== Slc12a3 (Solute carrier family 12 member 3) in Mus musculus ==

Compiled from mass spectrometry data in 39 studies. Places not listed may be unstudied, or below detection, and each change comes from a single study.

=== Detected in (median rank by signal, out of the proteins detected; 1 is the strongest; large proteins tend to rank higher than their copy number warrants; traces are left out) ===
- glomerulus  rank 400 of 4200 (3 studies, 260 to 2200)
- urine  rank 400 of 1300 (2 studies, 380 to 410)
- kidney  rank 870 of 4800 (26 studies, middle half 670 to 1100)
- kidney tubules  rank 1100 of 6100 (2 studies, 730 to 1400)
- kidney cortex  rank 560 of 1700 (1 study)
- glomeruli  rank 1700 of 9700 (1 study)
- muscle  rank 1700 of 3500 (1 study)
- kidney glomerulus  rank 3000 of 8800 (1 study)

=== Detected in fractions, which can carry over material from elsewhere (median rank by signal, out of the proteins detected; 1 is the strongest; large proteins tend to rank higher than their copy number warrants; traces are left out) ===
- kidney, integral membranes  rank 82 of 1700 (1 study)
- kidney, extracted fraction  rank 210 of 2300 (1 study)
- kidney, nuclear extract  rank 2000 of 7200 (1 study)

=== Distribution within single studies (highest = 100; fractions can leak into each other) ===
- kidney 100, liver 13, brain 12
- kidney 100
- kidney 100, liver 11, brain 9

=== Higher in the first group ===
- 4 weeks vs 1 week of age, in kidney of C57BL/6J mice: 4x (n=10)

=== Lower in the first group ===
- unilateral ureteral obstruction vs sham operation, in kidney of adult mice: quantified only in Sham (n=5)
- Pkd1nl/nl vs wild type, in extracted fraction of kidneys from mice: 2.2x (n=4)
- liver-specific Uox knockout vs control, in kidney of mice with hepatocyte-specific Uox deletion and control mice: 1.8x (n=6)

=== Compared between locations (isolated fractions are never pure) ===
- kidney vs brain, in Mus musculus: 8.3x higher (n=2)
- kidney vs brain, in Mus musculus: 11x higher (n=2)
- kidney vs liver, ZT4, in Mus musculus nuclear extract: quantified only in Kidney ZT4 (n=3)
- kidney vs liver, ZT7, in Mus musculus nuclear extract: quantified only in Kidney ZT7 (n=3)
- kidney vs liver, ZT10, in Mus musculus nuclear extract: quantified only in Kidney ZT10 (n=3)
- lung vs kidney, in Mus musculus: quantified only in kidney (n=3)